# PH and SEC7 domain-containing protein 1 (PSD), Homo sapiens

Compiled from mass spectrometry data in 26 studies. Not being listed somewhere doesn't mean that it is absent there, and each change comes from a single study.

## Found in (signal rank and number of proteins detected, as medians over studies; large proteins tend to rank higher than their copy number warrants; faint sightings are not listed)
  CA1 region of hippocampus: rank 940 of 5300 (1 study)
  prefrontal cortex: rank 1700 of 8500 (1 study)
  perirhinal cortex: rank 1300 of 4900 (1 study)
  entorhinal cortex: rank 1600 of 4800 (1 study)
  hippocampus: rank 1700 of 4200 (3 studies, 1100 to 2300)
  cerebellum: rank 1900 of 3800 (1 study)
  hippocampal graft (Homo sapiens with Mus musculus): rank 3100 of 7600 (1 study)
  cortical organoids: rank 2800 of 6100 (1 study)
  temporal cortex: rank 2500 of 4800 (2 studies, 2300 to 2800)
  frontal cortex: rank 2800 of 5100 (2 studies, 1600 to 3900)
  cerebral cortex: rank 2900 of 5500 (2 studies, 2200 to 3600)
  premotor cortex: rank 2500 of 3700 (1 study)
  dentate gyrus: rank 2900 of 4900 (1 study)
  cerebral organoids: rank 3300 of 6100 (1 study)
  brain: rank 3700 of 6300 (1 study)
  white matter: rank 4200 of 6900 (1 study)
  iPSC-derived neural cells: rank 5000 of 8300 (1 study)
  TT cells: rank 5000 of 8100 (1 study)
  D283 Med cells: rank 6400 of 9600 (1 study)

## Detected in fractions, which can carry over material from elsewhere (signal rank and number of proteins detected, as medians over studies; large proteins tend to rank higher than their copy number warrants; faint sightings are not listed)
  angular gyrus, sarkosyl-insoluble fraction: rank 570 of 7500 (1 study)

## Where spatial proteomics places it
  nucleus (UniProt gives cell membrane and cell projection): NCI-H727 cells
  plasma membrane: iNeurons

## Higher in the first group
  10-week cortical organoids differentiated from human induced pluripotent stem cells vs human induced pluripotent stem cells (UCLiOO017-A-1 line); cortical organoids (IDMA medium) vs undifferentiated iPSCs: quantified only in IDMA organoid (n=3)
  10-week cortical organoids differentiated from human induced pluripotent stem cells vs human induced pluripotent stem cells (UCLiOO017-A-1 line); cortical organoids (BrainPhys medium) vs undifferentiated iPSCs: quantified only in BrainPhys organoid (n=3)
  H9 human embryonic stem cells differentiating into induced neurons by NGN2 induction; day 2 vs day 0 of neuronal differentiation: 1.9-fold (n=2)
  H9 human embryonic stem cells differentiating into induced neurons by NGN2 induction; day 4 vs day 0 of neuronal differentiation: 2.9-fold (n=2)
  H9 human embryonic stem cells differentiating into induced neurons by NGN2 induction; day 6 vs day 0 of neuronal differentiation: 4.1-fold (n=2)
  H9 human embryonic stem cells differentiating into induced neurons by NGN2 induction; day 8 vs day 0 of neuronal differentiation: 4.4-fold (n=2); this study has 2 more such comparisons
  human iPSC-derived cells carrying doxycycline-inducible NGN2, cultured feeder-free; day 7 of neuronal induction vs undifferentiated iPSCs: quantified only in Day 7 neurons (n=3)
  human iPSC-derived cells carrying doxycycline-inducible NGN2, cultured feeder-free; day 14 of neuronal induction vs undifferentiated iPSCs: quantified only in Day 14 neurons (n=3)
  intact dorsal forebrain-enriched telencephalic organoids grown from human H9 embryonic stem cells; day 90 vs day 60: 1.6-fold (n=3)

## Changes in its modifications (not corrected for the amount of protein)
  S10 phosphorylation (A5PKW4): human DLD-1 cells; 10% serum (10 min) vs untreated: 2.9-fold lower (n=4)
  S229 phosphorylation (A5PKW4): human ML-1 cells; 10% serum (10 min) vs untreated: 19-fold higher (n=4)
  S230 phosphorylation (A5PKW4): human ML-1 cells; 10% serum (10 min) vs untreated: 18-fold higher (n=4)